# ubiE, Ubiquinone/menaquinone biosynthesis C-methyltransferase UbiE, Yersinia pestis

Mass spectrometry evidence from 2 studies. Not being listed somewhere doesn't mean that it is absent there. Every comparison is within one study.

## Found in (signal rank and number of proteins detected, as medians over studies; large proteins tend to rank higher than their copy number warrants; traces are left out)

- cultured cells [no. 270 of 1600 (1 study)]
- flea proventriculus (Yersinia pestis with Xenopsylla cheopis) [no. 910 of 1300 (1 study)]

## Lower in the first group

- hdfR deletion vs wild type, grown at 21 °C — Yersinia pestis KIM10+ grown in LB broth at 21 °C to mid-exponential phase — 1.8-fold (n=5)